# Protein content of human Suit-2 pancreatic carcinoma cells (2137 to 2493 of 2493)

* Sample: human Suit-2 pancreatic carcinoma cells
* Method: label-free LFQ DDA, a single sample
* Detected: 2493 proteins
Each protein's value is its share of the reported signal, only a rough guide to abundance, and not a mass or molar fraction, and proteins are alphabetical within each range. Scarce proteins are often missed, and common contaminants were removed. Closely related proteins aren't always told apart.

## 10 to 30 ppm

| gene | accession | name |
| --- | --- | --- |
| AAAS | Q9NRG9 | Aladin |
| AARS2 | Q5JTZ9 | Alanine--tRNA ligase, mitochondrial |
| ABCB7 | O75027 | Iron-sulfur clusters transporter ABCB7, mitochondrial |
| ABCC1 | P33527 | Multidrug resistance-associated protein 1 |
| ABR | Q12979 | Active breakpoint cluster region-related protein |
| ACTR1B | P42025 | Beta-centractin |
| ADPGK | Q9BRR6 | ADP-dependent glucokinase |
| AGFG2 | O95081 | Arf-GAP domain and FG repeat-containing protein 2 |
| AKT1 | P31749 | RAC-alpha serine/threonine-protein kinase |
| ANAPC1 | Q9H1A4 | Anaphase-promoting complex subunit 1 |
| AP2A2 | O94973 | AP-2 complex subunit alpha-2 |
| APOBEC3B | Q9UH17 | DNA dC->dU-editing enzyme APOBEC-3B |
| ARFGAP2 | Q8N6H7 | ADP-ribosylation factor GTPase-activating protein 2 |
| ARHGAP26 | Q9UNA1 | Rho GTPase-activating protein 26 |
| ARHGAP29 | Q52LW3 | Rho GTPase-activating protein 29 |
| ARHGEF1 | Q92888 | Rho guanine nucleotide exchange factor 1 |
| ARHGEF40 | Q8TER5 | Rho guanine nucleotide exchange factor 40 |
| ARHGEF7 | Q14155 | Rho guanine nucleotide exchange factor 7 |
| ARMT1 | Q9H993 | Damage-control phosphatase ARMT1 |
| ATP6V1H | Q9UI12 | V-type proton ATPase subunit H |
| AUP1 | Q9Y679 | Lipid droplet-regulating VLDL assembly factor AUP1 |
| BCAR1 | P56945 | Breast cancer anti-estrogen resistance protein 1 |
| BCL2L13 | Q9BXK5 | Bcl-2-like protein 13 |
| BRAT1 | Q6PJG6 | Integrator complex assembly factor BRAT1 |
| BRD4 | O60885 | Bromodomain-containing protein 4 |
| CASP7 | P55210 | Caspase-7 |
| CBL | P22681 | E3 ubiquitin-protein ligase CBL |
| CCDC134 | Q9H6E4 | Coiled-coil domain-containing protein 134 |
| CCNK | O75909 | Cyclin-K |
| CCNT1 | O60563 | Cyclin-T1 |
| CD2BP2 | O95400 | CD2 antigen cytoplasmic tail-binding protein 2 |
| CDC16 | Q13042 | Cell division cycle protein 16 homolog |
| CDC73 | Q6P1J9 | Parafibromin |
| CDCP1 | Q9H5V8 | CUB domain-containing protein 1 |
| CHAMP1 | Q96JM3 | Chromosome alignment-maintaining phosphoprotein 1 |
| CHCHD5 | Q9BSY4 | Coiled-coil-helix-coiled-coil-helix domain-containing protein 5 |
| CLU | P10909 | Clusterin |
| CMTR1 | Q8N1G2 | Cap-specific mRNA (nucleoside-2'-O-)-methyltransferase 1 |
| CNPY3 | Q9BT09 | Protein canopy homolog 3 |
| COPS7A | Q9UBW8 | COP9 signalosome complex subunit 7a |
| COQ9 | O75208 | Ubiquinone biosynthesis protein COQ9, mitochondrial |
| CPSF1 | Q10570 | Cleavage and polyadenylation specificity factor subunit 1 |
| CRTAP | O75718 | Cartilage-associated protein |
| CSNK1A1 | P48729 | Casein kinase I isoform alpha |
| CSTF3 | Q12996 | Cleavage stimulation factor subunit 3 |
| DARS2 | Q6PI48 | Aspartate--tRNA ligase, mitochondrial |
| DCUN1D1 | Q96GG9 | DCN1-like protein 1 |
| DCUN1D5 | Q9BTE7 | DCN1-like protein 5 |
| DDX19B | Q9UMR2 | ATP-dependent RNA helicase DDX19B |
| DDX56 | Q9NY93 | Probable ATP-dependent RNA helicase DDX56 |
| DHX16 | O60231 | Pre-mRNA-splicing factor ATP-dependent RNA helicase DHX16 |
| DHX29 | Q7Z478 | ATP-dependent RNA helicase DHX29 |
| DNAJB6 | O75190 | DnaJ homolog subfamily B member 6 |
| DNAJC10 | Q8IXB1 | DnaJ homolog subfamily C member 10 |
| DNAJC11 | Q9NVH1 | DnaJ homolog subfamily C member 11 |
| DOCK9 | Q9BZ29 | Dedicator of cytokinesis protein 9 |
| DRG2 | P55039 | Developmentally-regulated GTP-binding protein 2 |
| DYNLL2 | Q96FJ2 | Dynein light chain 2, cytoplasmic |
| EEFSEC | P57772 | Selenocysteine-specific elongation factor |
| EIF2B5 | Q13144 | Translation initiation factor eIF2B subunit epsilon |
| EMC1 | Q8N766 | ER membrane protein complex subunit 1 |
| ENO2 | P09104 | Gamma-enolase |
| EPN1 | Q9Y6I3 | Epsin-1 |
| EPS15L1 | Q9UBC2 | Epidermal growth factor receptor substrate 15-like 1 |
| ERBIN | Q96RT1 | Erbin |
| ERGIC3 | Q9Y282 | Endoplasmic reticulum-Golgi intermediate compartment protein 3 |
| ERLEC1 | Q96DZ1 | Endoplasmic reticulum lectin 1 |
| EXOC1 | Q9NV70 | Exocyst complex component 1 |
| EXOC4 | Q96A65 | Exocyst complex component 4 |
| EXOC5 | O00471 | Exocyst complex component 5 |
| EXOC8 | Q8IYI6 | Exocyst complex component 8 |
| EXOSC5 | Q9NQT4 | Exosome complex component RRP46 |
| EZH2/EZH1 | Q15910 | Histone-lysine N-methyltransferase EZH2 |
| FAM91A1 | Q658Y4 | Protein FAM91A1 |
| FGD4 | Q96M96 | FYVE, RhoGEF and PH domain-containing protein 4 |
| FKBP15 | Q5T1M5 | FK506-binding protein 15 |
| FOXRED1 | Q96CU9 | FAD-dependent oxidoreductase domain-containing protein 1 |
| GALM | Q96C23 | Galactose mutarotase |
| GALNT1 | Q10472 | Polypeptide N-acetylgalactosaminyltransferase 1 |
| GATAD2B | Q8WXI9 | Transcriptional repressor p66-beta |
| GBA1 | P04062 | Lysosomal acid glucosylceramidase |
| GBE1 | Q04446 | 1,4-alpha-glucan-branching enzyme |
| GMPPA | Q96IJ6 | Mannose-1-phosphate guanylyltransferase regulatory subunit alpha |
| GNB4 | Q9HAV0 | Guanine nucleotide-binding protein subunit beta-4 |
| GOLGA4 | Q13439 | Golgin subfamily A member 4 |
| GPT2 | Q8TD30 | Alanine aminotransferase 2 |
| GTF3C4 | Q9UKN8 | General transcription factor 3C polypeptide 4 |
| HARS2 | P49590 | Histidine--tRNA ligase, mitochondrial |
| HDDC2 | Q7Z4H3 | 5'-deoxynucleotidase HDDC2 |
| HERC4 | Q5GLZ8 | Probable E3 ubiquitin-protein ligase HERC4 |
| HK2 | P52789 | Hexokinase-2 |
| HMGN5 | P82970 | High mobility group nucleosome-binding domain-containing protein 5 |
| HOOK3 | Q86VS8 | Protein Hook homolog 3 |
| HRAS | P01112 | GTPase HRas |
| IARS2 | Q9NSE4 | Isoleucine--tRNA ligase, mitochondrial |
| IFIT3 | O14879 | Interferon-induced protein with tetratricopeptide repeats 3 |
| IFIT5 | Q13325 | Interferon-induced protein with tetratricopeptide repeats 5 |
| IGF2 | P01344 | Insulin-like growth factor 2 |
| INPP4B | O15327 | Inositol polyphosphate 4-phosphatase type II |
| IST1 | P53990 | IST1 homolog |
| ISY1 | Q9ULR0 | Pre-mRNA-splicing factor ISY1 homolog |
| JAK1 | P23458 | Tyrosine-protein kinase JAK1 |
| KCTD9 | Q7L273 | BTB/POZ domain-containing protein KCTD9 |
| KIF21A | Q7Z4S6 | Kinesin-like protein KIF21A |
| KIF2C | Q99661 | Kinesin-like protein KIF2C |
| KLC2 | Q9H0B6 | Kinesin light chain 2 |
| KMT2A | Q03164 | Histone-lysine N-methyltransferase 2A |
| KRI1 | Q8N9T8 | Protein KRI1 homolog |
| LAMA5 | O15230 | Laminin subunit alpha-5 |
| LGMN | Q99538 | Legumain |
| LLPH | Q9BRT6 | Protein LLP homolog |
| LSM12 | Q3MHD2 | Protein LSM12 |
| LSM14B | Q9BX40 | Protein LSM14 homolog B |
| LTV1 | Q96GA3 | Protein LTV1 homolog |
| LUC7L | Q9NQ29 | Putative RNA-binding protein Luc7-like 1 |
| LUZP1 | Q86V48 | Leucine zipper protein 1 |
| MAD1L1 | Q9Y6D9 | Mitotic spindle assembly checkpoint protein MAD1 |
| MAP1S | Q66K74 | Microtubule-associated protein 1S |
| MED15 | Q96RN5 | Mediator of RNA polymerase II transcription subunit 15 |
| MEPCE | Q7L2J0 | 7SK snRNA methylphosphate capping enzyme |
| MGLL | Q99685 | Monoglyceride lipase |
| MIEN1 | Q9BRT3 | Migration and invasion enhancer 1 |
| MPST | P25325 | 3-mercaptopyruvate sulfurtransferase |
| MRC2 | Q9UBG0 | C-type mannose receptor 2 |
| MRPL16 | Q9NX20 | Large ribosomal subunit protein uL16m |
| MRPL2 | Q5T653 | Large ribosomal subunit protein uL2m |
| MRPL21 | Q7Z2W9 | Large ribosomal subunit protein bL21m |
| MRPL46 | Q9H2W6 | Large ribosomal subunit protein mL46 |
| MRPL48 | Q96GC5 | Large ribosomal subunit protein mL48 |
| MRPL50 | Q8N5N7 | Large ribosomal subunit protein mL50 |
| MRPS16 | Q9Y3D3 | Small ribosomal subunit protein bS16m |
| MRPS31 | Q92665 | Small ribosomal subunit protein mS31 |
| MTA1 | Q13330 | Metastasis-associated protein MTA1 |
| MTCL1 | Q9Y4B5 | Microtubule cross-linking factor 1 |
| MTPAP | Q9NVV4 | Poly(A) RNA polymerase, mitochondrial |
| MTX1 | Q13505 | Metaxin-1 |
| NADSYN1 | Q6IA69 | Glutamine-dependent NAD(+) synthetase |
| NARS2 | Q96I59 | Asparaginyl-tRNA synthetase |
| NBN | O60934 | Nibrin |
| NDUFAF1 | Q9Y375 | Complex I intermediate-associated protein 30, mitochondrial |
| NDUFAF4 | Q9P032 | NADH dehydrogenase [ubiquinone] 1 alpha subcomplex assembly factor 4 |
| NDUFB11 | Q9NX14 | NADH dehydrogenase [ubiquinone] 1 beta subcomplex subunit 11, mitochondrial |
| NDUFS4 | O43181 | NADH dehydrogenase [ubiquinone] iron-sulfur protein 4, mitochondrial |
| NELFCD | Q8IXH7 | Negative elongation factor C/D |
| NIPBL | Q6KC79 | Nipped-B-like protein |
| NMT2 | O60551 | Glycylpeptide N-tetradecanoyltransferase 2 |
| NOP14 | P78316 | Nucleolar protein 14 |
| NRBP1 | Q9UHY1 | Nuclear receptor-binding protein |
| NSA2 | O95478 | Ribosome biogenesis protein NSA2 homolog |
| NTPCR | Q9BSD7 | Cancer-related nucleoside-triphosphatase |
| NUDT9 | Q9BW91 | ADP-ribose pyrophosphatase, mitochondrial |
| NUP188 | Q5SRE5 | Nucleoporin NUP188 |
| NUP85 | Q9BW27 | Nuclear pore complex protein Nup85 |
| NXF1 | Q9UBU9 | Nuclear RNA export factor 1 |
| NXN | Q6DKJ4 | Nucleoredoxin |
| OSBPL3 | Q9H4L5 | Oxysterol-binding protein-related protein 3 |
| OSBPL9 | Q96SU4 | Oxysterol-binding protein-related protein 9 |
| OVCA2 | Q8WZ82 | Esterase OVCA2 |
| PCBD1 | P61457 | Pterin-4-alpha-carbinolamine dehydratase |
| PCCB | P05166 | Propionyl-CoA carboxylase beta chain, mitochondrial |
| PCM1 | Q15154 | Pericentriolar material 1 protein |
| PDP1 | Q9P0J1 | [Pyruvate dehydrogenase [acetyl-transferring]]-phosphatase 1, mitochondrial |
| PEG10 | Q86TG7 | Retrotransposon-derived protein PEG10 |
| PIGK | Q92643 | GPI-anchor transamidase |
| PIK3AP1 | Q6ZUJ8 | Phosphoinositide 3-kinase adapter protein 1 |
| PITPNA | Q00169 | Phosphatidylinositol transfer protein alpha isoform |
| PLEK2 | Q9NYT0 | Pleckstrin-2 |
| PLEKHA1 | Q9HB21 | Pleckstrin homology domain-containing family A member 1 |
| PLEKHA6 | Q9Y2H5 | Pleckstrin homology domain-containing family A member 6 |
| PPP1R1B | Q9UD71 | Protein phosphatase 1 regulatory subunit 1B |
| PPP1R2/PPP1R2B | P41236 | Protein phosphatase inhibitor 2 |
| PPP2R5C | Q13362 | Serine/threonine-protein phosphatase 2A 56 kDa regulatory subunit gamma isoform |
| PPP2R5E | Q16537 | Serine/threonine-protein phosphatase 2A 56 kDa regulatory subunit epsilon isoform |
| PPP3CA/PPP3CB | Q08209 | Protein phosphatase 3 catalytic subunit alpha |
| PPP3R1 | P63098 | Calcineurin subunit B type 1 |
| PPP4R1 | Q8TF05 | Serine/threonine-protein phosphatase 4 regulatory subunit 1 |
| PRKACA | P17612 | cAMP-dependent protein kinase catalytic subunit alpha |
| PRP4K | Q13523 | Serine/threonine-protein kinase PRP4 homolog |
| PRXL2A | Q9BRX8 | Peroxiredoxin-like 2A |
| PSMG2 | Q969U7 | Proteasome assembly chaperone 2 |
| PTPN12 | Q05209 | Tyrosine-protein phosphatase non-receptor type 12 |
| PTTG1IP | P53801 | Pituitary tumor-transforming gene 1 protein-interacting protein |
| PUS1 | Q9Y606 | Pseudouridylate synthase 1 homolog |
| PYCARD | Q9ULZ3 | Apoptosis-associated speck-like protein containing a CARD |
| RAB3GAP1 | Q15042 | Rab3 GTPase-activating protein catalytic subunit |
| RAB4A | P20338 | Ras-related protein Rab-4A |
| RAB5B | P61020 | Ras-related protein Rab-5B |
| RAB8A | P61006 | Ras-related protein Rab-8A |
| RABL6 | Q3YEC7 | Rab-like protein 6 |
| RAD23A | P54725 | UV excision repair protein RAD23 homolog A |
| RBM27 | Q9P2N5 | RNA-binding protein 27 |
| RBM47 | A0AV96 | RNA-binding protein 47 |
| RBX1 | P62877 | E3 ubiquitin-protein ligase RBX1 |
| RCL1 | Q9Y2P8 | RNA 3'-terminal phosphate cyclase-like protein |
| RNASEH2A | O75792 | Ribonuclease H2 subunit A |
| RNASEH2C | Q8TDP1 | Ribonuclease H2 subunit C |
| RNF20 | Q5VTR2 | E3 ubiquitin-protein ligase BRE1A |
| RPS6KB1 | P23443 | Ribosomal protein S6 kinase beta-1 |
| RRAS2 | P62070 | Ras-related protein R-Ras2 |
| RRP1 | P56182 | Ribosomal RNA processing protein 1 homolog A |
| RTN4IP1 | Q8WWV3 | NAD(P)H oxidoreductase RTN4IP1, mitochondrial |
| SCOC | Q9UIL1 | Short coiled-coil protein |
| SEH1L | Q96EE3 | Nucleoporin SEH1 |
| SHISA2 | Q6UWI4 | Protein shisa-2 homolog |
| SKIC2 | Q15477 | Superkiller complex protein 2 |
| SKIC3 | Q6PGP7 | Superkiller complex protein 3 |
| SLC12A2 | P55011 | Solute carrier family 12 member 2 |
| SLC25A4 | P12235 | ADP/ATP translocase 1 |
| SLC29A1 | Q99808 | Equilibrative nucleoside transporter 1 |
| SLC35B2 | Q8TB61 | Adenosine 3'-phospho 5'-phosphosulfate transporter 1 |
| SLC4A2 | P04920 | Anion exchange protein 2 |
| SLC4A7 | Q9Y6M7 | Sodium bicarbonate cotransporter 3 |
| SMARCA4/SMARCA2 | P51532 | SWI/SNF-related matrix-associated actin-dependent regulator of chromatin subfamily A member 4 |
| SMARCD2 | Q92925 | SWI/SNF-related matrix-associated actin-dependent regulator of chromatin subfamily D member 2 |
| SMN1 | Q16637 | Survival motor neuron protein |
| SNX5 | Q9Y5X3 | Sorting nexin-5 |
| SP3 | Q02447 | Transcription factor Sp3 |
| SPAG5 | Q96R06 | Sperm-associated antigen 5 |
| SPOUT1 | Q5T280 | 28S rRNA (uridine-N(3))-methyltransferase |
| SRP19 | P09132 | Signal recognition particle 19 kDa protein |
| STAG2 | Q8N3U4 | Cohesin subunit SA-2 |
| STK4 | Q13043 | Serine/threonine-protein kinase 4 |
| SUPT5H | O00267 | Transcription elongation factor SPT5 |
| SYMPK | Q92797 | Symplekin |
| SYNJ2BP | P57105 | Synaptojanin-2-binding protein |
| TACC2 | O95359 | Transforming acidic coiled-coil-containing protein 2 |
| TACC3 | Q9Y6A5 | Transforming acidic coiled-coil-containing protein 3 |
| TAOK3 | Q9H2K8 | Serine/threonine-protein kinase TAO3 |
| TBC1D13 | Q9NVG8 | TBC1 domain family member 13 |
| TERF2IP | Q9NYB0 | Telomeric repeat-binding factor 2-interacting protein 1 |
| TEX10 | Q9NXF1 | Testis-expressed protein 10 |
| TFB2M | Q9H5Q4 | Dimethyladenosine transferase 2, mitochondrial |
| TGFB1I1 | O43294 | Transforming growth factor beta-1-induced transcript 1 protein |
| THEM6 | Q8WUY1 | Protein THEM6 |
| THOC2 | Q8NI27 | THO complex subunit 2 |
| TMEM43 | Q9BTV4 | Transmembrane protein 43 |
| TNS4 | Q8IZW8 | Tensin-4 |
| TRAFD1 | O14545 | TRAF-type zinc finger domain-containing protein 1 |
| TRIM56 | Q9BRZ2 | E3 ubiquitin-protein ligase TRIM56 |
| TRMT6 | Q9UJA5 | tRNA (adenine(58)-N(1))-methyltransferase non-catalytic subunit TRM6 |
| TTC38 | Q5R3I4 | Tetratricopeptide repeat protein 38 |
| TTC4 | O95801 | Tetratricopeptide repeat protein 4 |
| UBL7 | Q96S82 | Ubiquitin-like protein 7 |
| UBR7 | Q8N806 | Putative E3 ubiquitin-protein ligase UBR7 |
| UFL1 | O94874 | E3 UFM1-protein ligase 1 |
| UQCC2 | Q9BRT2 | Ubiquinol-cytochrome c reductase complex assembly factor 2 |
| USP47 | Q96K76 | Ubiquitin carboxyl-terminal hydrolase 47 |
| VPS28 | Q9UK41 | Vacuolar protein sorting-associated protein 28 homolog |
| WASHC2C/WASHC2A | Q9Y4E1 | WASH complex subunit 2C |
| WDR33 | Q9C0J8 | pre-mRNA 3' end processing protein WDR33 |
| WDR6 | Q9NNW5 | tRNA (34-2'-O)-methyltransferase regulator WDR6 |
| WTAP | Q15007 | Pre-mRNA-splicing regulator WTAP |
| XPO4 | Q9C0E2 | Exportin-4 |
| YIPF3 | Q9GZM5 | Protein YIPF3 |
| YME1L1 | Q96TA2 | ATP-dependent zinc metalloprotease YME1L1 |
| YTHDF1 | Q9BYJ9 | YTH domain-containing family protein 1 |
| ZC3H13 | Q5T200 | Zinc finger CCCH domain-containing protein 13 |

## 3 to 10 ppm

| gene | accession | description |
| --- | --- | --- |
| AAR2 | Q9Y312 | Protein AAR2 homolog |
| AASS | Q9UDR5 | Alpha-aminoadipic semialdehyde synthase, mitochondrial |
| ABLIM1 | O14639 | Actin-binding LIM protein 1 |
| ACOX1 | Q15067 | Peroxisomal acyl-coenzyme A oxidase 1 |
| AK6 | Q9Y3D8 | Adenylate kinase isoenzyme 6 |
| ALDH1L2 | Q3SY69 | Mitochondrial 10-formyltetrahydrofolate dehydrogenase |
| ARHGEF28 | Q8N1W1 | Rho guanine nucleotide exchange factor 28 |
| ARMC10 | Q8N2F6 | Armadillo repeat-containing protein 10 |
| ARRB2 | P32121 | Beta-arrestin-2 |
| ATAD2 | Q6PL18 | ATPase family AAA domain-containing protein 2 |
| ATF1 | P18846 | Cyclic AMP-dependent transcription factor ATF-1 |
| ATRX | P46100 | Transcriptional regulator ATRX |
| BPNT2 | Q9NX62 | Golgi-resident adenosine 3',5'-bisphosphate 3'-phosphatase |
| C8orf33 | Q9H7E9 | UPF0488 protein C8orf33 |
| CAMK1D | Q8IU85 | Calcium/calmodulin-dependent protein kinase type 1D |
| CASP4 | P49662 | Caspase-4 |
| CCDC22 | O60826 | Coiled-coil domain-containing protein 22 |
| CCDC51 | Q96ER9 | Mitochondrial potassium channel |
| CDC23 | Q9UJX2 | Cell division cycle protein 23 homolog |
| CDK9 | P50750 | Cyclin-dependent kinase 9 |
| CHCHD1 | Q96BP2 | Small ribosomal subunit protein mS37 |
| CNOT10 | Q9H9A5 | CCR4-NOT transcription complex subunit 10 |
| CPD | O75976 | Carboxypeptidase D |
| DDX52 | Q9Y2R4 | Probable ATP-dependent RNA helicase DDX52 |
| DICER1 | Q9UPY3 | Endoribonuclease Dicer |
| DLGAP5 | Q15398 | Disks large-associated protein 5 |
| DUSP12 | Q9UNI6 | Dual specificity protein phosphatase 12 |
| ECSIT | Q9BQ95 | Evolutionarily conserved signaling intermediate in Toll pathway, mitochondrial |
| ENPP4 | Q9Y6X5 | Bis(5'-adenosyl)-triphosphatase ENPP4 |
| ERI1 | Q8IV48 | 3'-5' exoribonuclease 1 |
| FTSJ1 | Q9UET6 | tRNA (cytidine(32)/guanosine(34)-2'-O)-methyltransferase |
| GATD1 | Q8NB37 | Glutamine amidotransferase-like class 1 domain-containing protein 1 |
| GCA | P28676 | Grancalcin |
| GLMN | Q92990 | Glomulin |
| GLYR1 | Q49A26 | Cytokine-like nuclear factor N-PAC |
| GMNN | O75496 | Geminin |
| GNL3L | Q9NVN8 | Guanine nucleotide-binding protein-like 3-like protein |
| GPAA1 | O43292 | GPI-anchor transamidase component GPAA1 |
| HTT | P42858 | Huntingtin |
| INPPL1 | O15357 | Phosphatidylinositol 3,4,5-trisphosphate 5-phosphatase 2 |
| KNTC1 | P50748 | Kinetochore-associated protein 1 |
| LRRC8C | Q8TDW0 | Volume-regulated anion channel subunit LRRC8C |
| METTL1 | Q9UBP6 | tRNA (guanine-N(7)-)-methyltransferase |
| MINPP1 | Q9UNW1 | Multiple inositol polyphosphate phosphatase 1 |
| MORC4 | Q8TE76 | MORC family CW-type zinc finger protein 4 |
| MRPL55 | Q7Z7F7 | Large ribosomal subunit protein mL55 |
| MRPS21 | P82921 | Small ribosomal subunit protein bS21m |
| MTOR | P42345 | Serine/threonine-protein kinase mTOR |
| MZT2A/MZT2B | Q6P582 | Mitotic-spindle organizing protein 2A |
| NCAPD3 | P42695 | Condensin-2 complex subunit D3 |
| NDUFA11 | Q86Y39 | NADH dehydrogenase [ubiquinone] 1 alpha subcomplex subunit 11 |
| NFKBIE | O00221 | NF-kappa-B inhibitor epsilon |
| NOL10 | Q9BSC4 | Nucleolar protein 10 |
| NRP2 | O60462 | Neuropilin-2 |
| NSUN5 | Q96P11 | 28S rRNA (cytosine-C(5))-methyltransferase |
| NT5DC2 | Q9H857 | 5'-nucleotidase domain-containing protein 2 |
| ORC4 | O43929 | Origin recognition complex subunit 4 |
| PBRM1 | Q86U86 | Protein polybromo-1 |
| PLK1 | P53350 | Serine/threonine-protein kinase PLK1 |
| PMF1 | Q6P1K2 | Polyamine-modulated factor 1 |
| PNO1 | Q9NRX1 | RNA-binding protein PNO1 |
| POLA1 | P09884 | DNA polymerase alpha catalytic subunit |
| PPP1R10 | Q96QC0 | Serine/threonine-protein phosphatase 1 regulatory subunit 10 |
| PRRC2B | Q5JSZ5 | Protein PRRC2B |
| PTBP2 | Q9UKA9 | Polypyrimidine tract-binding protein 2 |
| QRICH1 | Q2TAL8 | Transcriptional regulator QRICH1 |
| QRSL1 | Q9H0R6 | Glutamyl-tRNA(Gln) amidotransferase subunit A, mitochondrial |
| RAB13 | P51153 | Ras-related protein Rab-13 |
| RBM19 | Q9Y4C8 | Probable RNA-binding protein 19 |
| RBM33 | Q96EV2 | RNA-binding protein 33 |
| RHOT1 | Q8IXI2 | Mitochondrial Rho GTPase 1 |
| RIGI | O95786 | Antiviral innate immune response receptor RIG-I |
| RRP15 | Q9Y3B9 | RRP15-like protein |
| SEC24A | O95486 | Protein transport protein Sec24A |
| SLC15A1 | P46059 | Solute carrier family 15 member 1 |
| SLC25A12 | O75746 | Electrogenic aspartate/glutamate antiporter SLC25A12, mitochondrial |
| SLC4A1AP | Q9BWU0 | Kanadaptin |
| SMAD5/SMAD1 | Q99717 | Mothers against decapentaplegic homolog 5 |
| SNF8 | Q96H20 | Vacuolar-sorting protein SNF8 |
| SPC25 | Q9HBM1 | Kinetochore protein Spc25 |
| STX18 | Q9P2W9 | Syntaxin-18 |
| TERF2 | Q15554 | Telomeric repeat-binding factor 2 |
| TMEM126B | Q8IUX1 | Complex I assembly factor TMEM126B, mitochondrial |
| TMEM161A | Q9NX61 | Transmembrane protein 161A |
| TOP2B | Q02880 | DNA topoisomerase 2-beta |
| TOR1A | O14656 | Torsin-1A |
| UBASH3B | Q8TF42 | Ubiquitin-associated and SH3 domain-containing protein B |
| UBE2O | Q9C0C9 | (E3-independent) E2 ubiquitin-conjugating enzyme |
| UBR2 | Q8IWV8 | E3 ubiquitin-protein ligase UBR2 |
| USP28 | Q96RU2 | Ubiquitin carboxyl-terminal hydrolase 28 |
| UTP6 | Q9NYH9 | U3 small nucleolar RNA-associated protein 6 homolog |
| VPS53 | Q5VIR6 | Vacuolar protein sorting-associated protein 53 homolog |
| WDR11 | Q9BZH6 | WD repeat-containing protein 11 |
| ZC3H7B | Q9UGR2 | Zinc finger CCCH domain-containing protein 7B |

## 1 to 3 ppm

| symbol | accession | protein name |
| --- | --- | --- |
| ACAD10 | Q6JQN1 | Acyl-CoA dehydrogenase family member 10 |
| ARID2 | Q68CP9 | AT-rich interactive domain-containing protein 2 |
| FAM120B | Q96EK7 | Constitutive coactivator of peroxisome proliferator-activated receptor gamma |
| NSRP1 | Q9H0G5 | Nuclear speckle splicing regulatory protein 1 |
| THADA | Q6YHU6 | tRNA (32-2'-O)-methyltransferase regulator THADA |
| UGGT2 | Q9NYU1 | UDP-glucose:glycoprotein glucosyltransferase 2 |